Title: GSTP1 (glutathione S-transferase pi 1), Equus caballus

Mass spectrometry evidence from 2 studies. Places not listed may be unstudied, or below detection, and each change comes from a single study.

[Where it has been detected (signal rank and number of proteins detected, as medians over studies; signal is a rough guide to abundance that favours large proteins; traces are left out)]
* right ventricle [no. 150 of 4600 (1 study)]
* right atrium [no. 160 of 4800 (1 study)]
* left ventricle [no. 160 of 4500 (1 study)]
* left atrium [no. 200 of 4500 (1 study)]
* dental pulp [no. 160 of 880 (1 study)]